Trypanosoma cruzi TCDM_04302 (Carnitine/choline acetyltransferase)

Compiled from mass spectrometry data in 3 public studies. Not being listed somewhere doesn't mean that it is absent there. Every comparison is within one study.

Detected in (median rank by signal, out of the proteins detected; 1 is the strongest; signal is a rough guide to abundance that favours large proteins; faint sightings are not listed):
  cultured cells (Trypanosoma cruzi with Rattus norvegicus) | #63 of 3100 (1 study)
  cultured cells | #250 of 3200 (3 studies, 160 to 1100)

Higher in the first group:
  Trypanosoma cruzi Sylvio X10 amastigotes purified from infected H9-C2 cardiomyocyte cultures vs Trypanosoma cruzi Sylvio X10 epimastigotes from axenic culture | amastigotes vs epimastigotes | 1.7-fold (n=4)